Title: Mus musculus Autism susceptibility gene 2 protein homolog (Auts2) [A0A087WPF7]

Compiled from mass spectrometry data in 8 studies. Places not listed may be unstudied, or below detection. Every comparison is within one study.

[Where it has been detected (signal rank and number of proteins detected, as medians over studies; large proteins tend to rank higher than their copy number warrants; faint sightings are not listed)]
* embryonic cerebral cortex	#2400 of 6200 (2 studies)
* somites	#3600 of 7500 (1 study)
* anterior presomitic mesoderm	#3800 of 7500 (1 study)
* posterior presomitic mesoderm	#3900 of 7400 (1 study)
* primary neurons	#6000 of 9200 (1 study)

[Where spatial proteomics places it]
* endoplasmic reticulum (UniProt gives nucleus and cytoplasm)	cortical neurons

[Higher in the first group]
* mouse embryonic stem cells (E14TG2a) differentiated towards epiblast-like cells; 48 h of epiblast-like cell induction vs untreated: 2.4x (n=4)
* mouse embryonic stem cells (E14TG2a) differentiated towards epiblast-like cells; 72 h of epiblast-like cell induction vs untreated: 3.1x (n=4)
* mouse embryonic stem cell-derived gastruloids; 48 h vs 0 h: quantified only in 48 h (n=3)

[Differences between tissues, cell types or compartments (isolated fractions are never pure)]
* mouse neural stem cells; nucleus vs whole cell input: 1.6x lower (n=4)